**WDR12 Ribosome biogenesis protein WDR12 in Homo sapiens [Q9GZL7] (entries 1 to 276 of 828)**

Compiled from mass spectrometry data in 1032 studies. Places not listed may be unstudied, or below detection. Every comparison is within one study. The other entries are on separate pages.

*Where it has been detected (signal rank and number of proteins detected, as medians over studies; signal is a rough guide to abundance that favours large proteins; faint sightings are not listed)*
imBMEP-A cells [rank 190 of 3500 (1 study)]
low-grade serous ovarian cancer cells [rank 350 of 3400 (1 study)]
SU.86.86 cells [rank 560 of 7900 (1 study)]
KYSE-270 cells [rank 600 of 8300 (1 study)]
hematopoietic stem cells [rank 400 of 3500 (1 study)]
trophectoderm-like cells [rank 660 of 8600 (1 study)]
451Lu cells [rank 450 of 4000 (1 study)]
Flp-In T-REx 293 cells [rank 680 of 8300 (1 study)]
WM239A cells [rank 630 of 7200 (1 study)]
1321N1 cells [rank 800 of 11000 (1 study)]
LP-1 cells [rank 700 of 8100 (1 study)]
OV231 cells [rank 650 of 7200 (1 study)]
BLM cells [rank 680 of 7700 (1 study)]
293T cells (Homo sapiens with Severe acute respiratory syndrome coronavirus 2) [rank 680 of 7600 (1 study)]
HEK293T cells (Homo sapiens with Severe acute respiratory syndrome coronavirus 2) [rank 590 of 5200 (1 study)]
osteosarcoma cells [rank 700 of 7100 (1 study)]
naive pluripotent stem cells [rank 550 of 4300 (1 study)]
embryonic stem cells [rank 780 of 7200 (5 studies, 660 to 1500)]
RCC4 cells [rank 740 of 6300 (1 study)]
neuroblastoma cells [rank 490 of 2700 (2 studies, 480 to 490)]
cultured cancer cells [rank 910 of 8300 (1 study)]
cancer cell lines [rank 830 of 6900 (2 studies, 470 to 1200)]
OV81.2 cells [rank 850 of 7200 (1 study)]
fibroblasts (Homo sapiens with Human betaherpesvirus 5) [rank 830 of 6900 (1 study)]
SK-N-BE(2)-C cells [rank 690 of 4700 (1 study)]
293T cells [rank 740 of 5400 (2 studies, 700 to 780)]
prostate cancer cells [rank 860 of 7100 (3 studies, 710 to 980)]
SK-N-BE(2) cells [rank 850 of 6600 (2 studies, 790 to 920)]
Jurkat cells [rank 840 of 6200 (17 studies, middle half 740 to 1000)]
TIG-3 cells [rank 870 of 6700 (1 study)]
cervical squamous cell carcinoma cells [rank 850 of 6300 (1 study)]
OMM2.3 cells [rank 610 of 3300 (1 study)]
C1R cells [rank 500 of 2200 (1 study)]
NT2 cells [rank 840 of 6100 (2 studies, 440 to 1200)]
SK-MEL-147 cells [rank 960 of 8000 (1 study)]
KG-1 cells [rank 840 of 6000 (1 study)]
OCI-AML2 cells [rank 790 of 5200 (2 studies, 560 to 1000)]
KBM-7 cells [rank 950 of 7500 (1 study)]
iPS cells [rank 630 of 3400 (5 studies, 540 to 2400)]
RD cells (Homo sapiens with Enterovirus A71) [rank 560 of 2600 (1 study)]
NT2-D1 cells [rank 760 of 4800 (1 study)]
SK-N-BE(2) cells (Homo sapiens with Human alphaherpesvirus 3) [rank 820 of 5600 (1 study)]
SIG-M5 cells [rank 840 of 5800 (1 study)]
RPMI-8226 cells [rank 880 of 6200 (2 studies, 760 to 990)]
A673 cells [rank 860 of 5900 (2 studies, 670 to 1000)]
HEL92.1.7 cells [rank 860 of 5800 (1 study)]
RS4;11 cells [rank 860 of 5800 (1 study)]
HEL cells [rank 840 of 5500 (1 study)]
U1 cells (Homo sapiens with Human immunodeficiency virus 1) [rank 910 of 6400 (1 study)]
BE(2)-C cells [rank 840 of 5400 (2 studies, 830 to 850)]
OVCAR-3 cells [rank 980 of 7300 (3 studies, 910 to 2000)]
HL-60 cells [rank 780 of 4600 (6 studies, 530 to 910)]
acute myeloid leukemia cells [rank 770 of 4300 (1 study)]
SNU-C5 cells (Homo sapiens with Escherichia coli) [rank 1100 of 9100 (1 study)]
SK-MEL-2 cells [rank 950 of 6600 (1 study)]
T-REx-293 cells [rank 990 of 7100 (2 studies, 900 to 1100)]
MO3.13 cells [rank 580 of 2400 (2 studies, 290 to 870)]
1411H cells [rank 540 of 2100 (1 study)]
JeKo-1 cells [rank 890 of 5500 (1 study)]
T2 cells [rank 830 of 4700 (1 study)]
OPM-2 cells [rank 1100 of 8100 (1 study)]
blastocyst [rank 930 of 5800 (1 study)]
HMC3 cells [rank 1100 of 8100 (2 studies, 740 to 1500)]
SK-MEL-28 cells [rank 1000 of 7000 (2 studies, 820 to 1200)]
PLB-985 cells [rank 940 of 5900 (1 study)]
embryoid bodies [rank 1000 of 7200 (1 study)]
giant cell tumor of bone cells [rank 1000 of 7000 (1 study)]
HAP1 cells [rank 1000 of 7000 (12 studies, middle half 910 to 1400)]
SET-2 cells [rank 960 of 5900 (1 study)]
pancreatic cancer cells [rank 1000 of 6300 (3 studies, 920 to 1000)]
colon cancer cells [rank 990 of 6100 (1 study)]
SNU-C5 cells [rank 1100 of 8000 (1 study)]
SKM-1 cells [rank 1000 of 6000 (1 study)]
LS1034 cells [rank 1200 of 7900 (1 study)]
SUM159PT cells [rank 980 of 5600 (5 studies, 680 to 2600)]
HepAD38 cells [rank 870 of 4400 (1 study)]
PEO1 cells [rank 1000 of 6300 (1 study)]
HCT116 cells [rank 940 of 5100 (34 studies, middle half 750 to 1300)]
proximal tubular epithelial cells [rank 1100 of 6400 (1 study)]
cultured breast cell line [rank 1100 of 6900 (1 study)]
Hs 578T cells [rank 1000 of 5600 (2 studies, 980 to 1000)]
pluripotent stem cells [rank 1000 of 5600 (1 study)]
UT-7 cells [rank 1000 of 5900 (1 study)]
HPAC cells [rank 1100 of 6100 (1 study)]
LS180 cells [rank 1400 of 11000 (1 study)]
induced pluripotent stem cells [rank 1200 of 7200 (19 studies, middle half 820 to 1400)]
NALM-6 cells [rank 1200 of 8100 (1 study)]
NCI-H2030 cells [rank 1000 of 5600 (2 studies, 970 to 1100)]
Calu-3 cells [rank 1200 of 7400 (2 studies, 630 to 1700)]
lymphoma cell lines [rank 1300 of 9100 (1 study)]
ERα-CALUX cells [rank 960 of 4700 (1 study)]
COR-L24 cells [rank 1300 of 8500 (1 study)]
A549 cells (Homo sapiens with Simian adenovirus Y25 with Severe acute respiratory syndrome coronavirus 2) [rank 1100 of 6400 (1 study)]
U937 cells [rank 1000 of 5400 (6 studies, 840 to 2000)]
K562 cells [rank 1100 of 5900 (23 studies, middle half 590 to 1300)]
PC-3 and PC-3M cells [rank 730 of 2600 (1 study)]
tumor pericytes [rank 1100 of 5600 (1 study)]
OCI-AML5 cells [rank 1100 of 5900 (1 study)]
EOL-1 cells [rank 1100 of 5900 (1 study)]
U2OS cells [rank 1000 of 4800 (20 studies, middle half 900 to 1200)]
SeAx cells [rank 850 of 3500 (1 study)]
HEK293 cells [rank 1100 of 5900 (49 studies, middle half 870 to 1400)]
SW620 cells [rank 1200 of 6500 (5 studies, 870 to 1300)]
NCI-H292 cells [rank 1100 of 6000 (1 study)]
PL-21 cells [rank 1100 of 5700 (1 study)]
JHOC-5 cells [rank 1200 of 6900 (2 studies, 960 to 1500)]
N/TERT-1 keratinocytes [rank 1200 of 6900 (1 study)]
LPS141 cells [rank 1200 of 6600 (1 study)]
SKOV3-IP1 cells [rank 1200 of 6300 (1 study)]
HepG2 cells [rank 1100 of 5800 (21 studies, middle half 860 to 1500)]
SD-1 cells [rank 1100 of 5700 (1 study)]
MM6 cells [rank 1100 of 5900 (1 study)]
KM12SM cells [rank 1200 of 6700 (1 study)]
A549-hACE2 cells (Homo sapiens with Severe acute respiratory syndrome coronavirus 2) [rank 1200 of 6700 (1 study)]
A549-hACE2 cells [rank 1200 of 6700 (1 study)]
HD-MB03 cells [rank 990 of 4300 (2 studies, 940 to 1000)]
HT-1080 cells [rank 1100 of 5000 (5 studies, 780 to 1800)]
SEM cells [rank 1400 of 8100 (1 study)]
SW480 cells [rank 1200 of 6500 (9 studies, middle half 1100 to 1300)]
AsPC-1 cells [rank 950 of 4000 (3 studies, 860 to 1400)]
Expi293F cells [rank 880 of 3400 (1 study)]
LM3 cells [rank 1100 of 5300 (1 study)]
MDA-MB-435 cells [rank 690 of 2000 (1 study)]
NCI-H1568 cells [rank 1300 of 7200 (1 study)]
HPNE cells [rank 1100 of 4900 (1 study)]
MIA PaCa-2 cells [rank 1100 of 5200 (11 studies, middle half 920 to 1300)]
Mono-Mac-6 cells [rank 1200 of 6000 (1 study)]
iPSC-derived cardiomyocyte differentiation culture [rank 1000 of 4400 (1 study)]
KM12C cells [rank 1300 of 6800 (1 study)]
Burkitt lymphoma tumor [rank 1100 of 4900 (1 study)]
HEK293T cells [rank 1100 of 5200 (47 studies, middle half 880 to 1600)]
MEG-01 cells [rank 1300 of 7300 (2 studies, 940 to 1700)]
AMO-1 cells [rank 1100 of 5300 (1 study)]
2102Ep cells [rank 880 of 3200 (1 study)]
LS174T cells [rank 1100 of 4700 (2 studies)]
H460 cells [rank 1100 of 4800 (2 studies, 1000 to 1200)]
SH-SY5Y cells [rank 1300 of 7100 (15 studies, middle half 1100 to 1800)]
ME-1 cells [rank 1200 of 5800 (1 study)]
gastric cancer cell lines [rank 1400 of 7500 (1 study)]
Flp-In 293 cells [rank 1400 of 7700 (1 study)]
THP-1 macrophages (Homo sapiens with Vaccinia virus) [rank 1400 of 7200 (1 study)]
NB1 cells [rank 1500 of 8300 (2 studies, 1300 to 1700)]
HT-29 cells [rank 1400 of 7100 (6 studies, 980 to 2300)]
KG-1a cells [rank 1200 of 6000 (1 study)]
Huh7 cells [rank 1300 of 7000 (12 studies, middle half 890 to 1500)]
Patu-T cells [rank 850 of 2800 (1 study)]
SW1463 cells [rank 1500 of 8600 (1 study)]
HEK293 Flp-In cells [rank 1500 of 8400 (1 study)]
EGI-1 cells [rank 1300 of 5800 (1 study)]
GSC456 glioblastoma stem cells [rank 1400 of 7000 (1 study)]
PSN1 cells [rank 1600 of 8900 (1 study)]
A549 cells (Homo sapiens with Human adenovirus C serotype 5) [rank 1200 of 5600 (1 study)]
SNU-423 cells [rank 1300 of 6600 (1 study)]
ACH-3P cells [rank 840 of 2600 (1 study)]
A375 cells [rank 1300 of 5900 (14 studies, middle half 1100 to 1600)]
Huh7 cells (Homo sapiens with SARS coronavirus) [rank 1300 of 6500 (1 study)]
A549 cells (Homo sapiens with Influenza A virus) [rank 1400 of 7100 (4 studies, 1200 to 1800)]
MNT-1 cells [rank 1300 of 5800 (2 studies, 820 to 1700)]
HSC-6 cells [rank 950 of 3200 (1 study)]
LUHMES cells [rank 1200 of 4700 (2 studies, 1100 to 1200)]
BeWo b30 cells [rank 1100 of 4000 (1 study)]
Hep3B2.1-7 cells [rank 1400 of 6600 (1 study)]
T-ALL cells [rank 1200 of 4800 (2 studies, 1100 to 1300)]
DLD-1 cells [rank 1100 of 3800 (9 studies, middle half 930 to 1300)]
RD cells [rank 1500 of 7700 (2 studies, 1300 to 1700)]
stem cell-derived cerebral organoids [rank 1300 of 5600 (1 study)]
OE33 cells [rank 1200 of 4600 (2 studies, 790 to 1500)]
Huh7 cells (Homo sapiens with Severe acute respiratory syndrome coronavirus 2) [rank 1300 of 5900 (2 studies, 770 to 1900)]
BT12 cells [rank 840 of 2400 (1 study)]
bone marrow mesenchymal stem cells [rank 1500 of 7100 (1 study)]
Huh7 cells (Homo sapiens with MERS coronavirus) [rank 1400 of 6900 (1 study)]
A431/CCKBR cells [rank 1000 of 3500 (1 study)]
ovarian clear cell carcinoma cells [rank 1400 of 6100 (1 study)]
HBEC3-KT cells [rank 1200 of 4600 (1 study)]
MelJuSo cells [rank 1200 of 5000 (2 studies, 1100 to 1300)]
SCC13 cells [rank 1100 of 4400 (1 study)]
EA.hy926 cells [rank 1500 of 7900 (2 studies, 1300 to 1800)]
MEL202 R625G-DEG cells [rank 1500 of 7900 (1 study)]
LM2 cells [rank 1500 of 7400 (1 study)]
RKO cells [rank 1300 of 5600 (8 studies, middle half 940 to 1500)]
ML-2 cells [rank 1300 of 5800 (1 study)]
BJ-5ta cells [rank 1400 of 6400 (1 study)]
MOLM-13 cells [rank 1200 of 4800 (4 studies, 650 to 1500)]
CCRF-CEM cells [rank 1100 of 3600 (1 study)]
A549-ACE2 cells (Homo sapiens with Severe acute respiratory syndrome coronavirus 2) [rank 1300 of 5700 (3 studies, 1200 to 1500)]
HMy2.C1R cells [rank 1600 of 7700 (1 study)]
SiHa cells (Homo sapiens with Human papillomavirus type 16) [rank 1100 of 3900 (1 study)]
fibroblasts [rank 1500 of 6800 (5 studies, 1000 to 2900)]
Merkel cell carcinoma xenograft tumor (Homo sapiens with Mus musculus) [rank 1800 of 11000 (1 study)]
A549-ACE2 cells [rank 1300 of 5700 (3 studies, 1300 to 1600)]
JJN-3 cells [rank 1600 of 8400 (1 study)]
SCC-25 cells [rank 1000 of 3300 (1 study)]
MOLT-16 cells [rank 1000 of 3400 (1 study)]
T24 cells [rank 1600 of 7700 (2 studies, 1500 to 1600)]
Kasumi-1 cells [rank 1200 of 4500 (3 studies, 930 to 1400)]
SK-N-SH cells [rank 1000 of 3300 (1 study)]
lentoid bodies [rank 1700 of 8700 (1 study)]
mammary xenograft tumor (Homo sapiens with Mus musculus) [rank 1600 of 8100 (1 study)]
ES-2 cells [rank 1300 of 4800 (1 study)]
THP-1 cells [rank 1300 of 5500 (14 studies, middle half 1100 to 1600)]
glioblastoma cells [rank 1300 of 5400 (4 studies, 1300 to 4900)]
PEER cells [rank 1100 of 3400 (1 study)]
HPB-ALL cells [rank 1000 of 3200 (1 study)]
SCaBER cells [rank 1300 of 5400 (1 study)]
TEX cells [rank 1500 of 6800 (1 study)]
colorectal cancer organoids [rank 1500 of 6200 (3 studies, 1400 to 1800)]
hESC-derived organoids [rank 1600 of 7200 (1 study)]
GP2d cells [rank 1500 of 6200 (1 study)]
BT-20 cells [rank 1700 of 8100 (1 study)]
UM-UC-3 cells [rank 1200 of 4100 (2 studies, 1100 to 1300)]
RC-K8 cells [rank 1600 of 7800 (1 study)]
DKFZ-BT40 cells [rank 1400 of 5600 (1 study)]
CuFi-5 cells [rank 1100 of 3700 (1 study)]
P12-ICHIKAWA cells [rank 1100 of 3300 (1 study)]
SK-N-SH cells (Homo sapiens with Japanese encephalitis virus) [rank 1100 of 3200 (1 study)]
LOUCY cells [rank 1100 of 3600 (1 study)]
Huh-7 Lunet cells [rank 970 of 2700 (1 study)]
mobilized peripheral blood CD34+ cells [rank 1700 of 8300 (1 study)]
Calu-3 cells (Homo sapiens with Severe acute respiratory syndrome coronavirus 2) [rank 1600 of 7400 (4 studies, 800 to 1800)]
HUVEC-CS cells [rank 1500 of 5900 (1 study)]
Caco-2 cells (Homo sapiens with Severe acute respiratory syndrome coronavirus 2) [rank 1300 of 5100 (4 studies, 1000 to 2900)]
CD4+ CAR-T cells [rank 1400 of 5100 (1 study)]
A431 cells [rank 1700 of 7900 (3 studies, 570 to 2500)]
A2780 cells [rank 1600 of 7300 (3 studies, 1600 to 1700)]
SK-N-SH cells (Homo sapiens with West Nile virus) [rank 1100 of 3200 (1 study)]
GAMG cells [rank 1600 of 7000 (2 studies, 1100 to 2000)]
NCI-H1975 cells [rank 1400 of 5500 (2 studies, 1200 to 1600)]
CHME3 cells [rank 1200 of 3800 (1 study)]
SK-HEP-1 cells [rank 1200 of 3600 (1 study)]
VM-Cub-1 cells [rank 950 of 2400 (1 study)]
A549 cells [rank 1500 of 6300 (27 studies, middle half 1200 to 1800)]
breast tumor [rank 1300 of 4400 (2 studies, 700 to 1900)]
CD4+ T cells [rank 1700 of 7700 (2 studies, 760 to 2700)]
ECRF24 cells [rank 1100 of 3300 (1 study)]
AGS cells [rank 1400 of 5300 (3 studies, 1300 to 2500)]
A549-ACE2 cells (Homo sapiens with Severe acute respiratory syndrome-related coronavirus) [rank 1500 of 5700 (1 study)]
A549 cells (Homo sapiens with Influenza B virus) [rank 1400 of 5300 (1 study)]
Ewing sarcoma cells [rank 1700 of 7300 (1 study)]
N/TERT keratinocytes [rank 1400 of 4700 (1 study)]
SW1990 cells [rank 1700 of 7000 (1 study)]
NCI-H929 cells [rank 1800 of 8500 (1 study)]
Caco-2 cells [rank 1400 of 5200 (5 studies, 1000 to 2500)]
iPSC-derived cardiac cells [rank 1600 of 6800 (1 study)]
KM12 cells [rank 1500 of 5500 (2 studies, 1100 to 1800)]
Ewing sarcoma xenograft tumors (Homo sapiens with Mus musculus) [rank 1500 of 5600 (1 study)]
NB4 cells [rank 1400 of 4900 (2 studies, 1100 to 1700)]
melanoma [rank 1700 of 7400 (2 studies, 1400 to 2100)]
SW48 cells [rank 1200 of 3400 (1 study)]
WPMY-1 cells [rank 1100 of 3100 (1 study)]
ACHN cells [rank 1200 of 3400 (1 study)]
OCI-AML3 cells [rank 1300 of 4300 (3 studies, 1000 to 1300)]
Panc-1 cells [rank 1600 of 6200 (6 studies, 1200 to 2100)]
astrocytes (Homo sapiens with Human immunodeficiency virus 1 with Severe acute respiratory syndrome coronavirus 2) [rank 1500 of 5600 (1 study)]
U-87 MG cells [rank 1700 of 7400 (3 studies, 60 to 2200)]
MCF-7 cells [rank 1500 of 5200 (26 studies, middle half 1300 to 2100)]
neural stem cells [rank 1900 of 8400 (2 studies, 1600 to 2200)]
epithelial cells [rank 1100 of 2900 (1 study)]
metastatic pancreatic ductal adenocarcinoma tumor [rank 1700 of 7000 (1 study)]
leukemic stem/progenitor cells [rank 1800 of 7800 (1 study)]
OCI cells [rank 1100 of 2900 (1 study)]
NCI-H23 cells [rank 1500 of 5400 (2 studies, 960 to 2100)]
H9 embryonic stem cells [rank 1400 of 4600 (1 study)]
THP-1 cells (Homo sapiens with Semliki Forest virus) [rank 1400 of 4900 (1 study)]
pericytes [rank 1700 of 6500 (1 study)]
Ramos cells [rank 1400 of 4500 (5 studies, 1300 to 2900)]
urothelial tumor cells [rank 1300 of 3700 (1 study)]
143B cells [rank 1400 of 4500 (1 study)]
NCI-H838 cells [rank 1200 of 3100 (1 study)]
pericytes (Homo sapiens with Human immunodeficiency virus 1 with Severe acute respiratory syndrome coronavirus 2) [rank 1700 of 6500 (1 study)]
NCI-H1650 cells [rank 1200 of 3300 (1 study)]
ALL-SIL cells [rank 1200 of 3300 (1 study)]
HPAF-II cells [rank 1300 of 3800 (2 studies, 1000 to 1500)]
amniotic fluid cells [rank 1100 of 2700 (1 study)]
SUP-T1 cells [rank 1100 of 2700 (2 studies)]
BT40 cells [rank 1400 of 4600 (1 study)]
cholangiocytes [rank 1800 of 7500 (1 study)]